Title: LOC100791285, Glucose-6-phosphate isomerase, Glycine max

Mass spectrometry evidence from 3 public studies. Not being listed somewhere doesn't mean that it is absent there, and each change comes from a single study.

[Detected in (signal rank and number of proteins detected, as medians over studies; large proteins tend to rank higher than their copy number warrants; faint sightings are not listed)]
- root — #530 of 5500 (1 study)
- radicle — #940 of 3100 (1 study)
- leaf — #2000 of 7200 (1 study)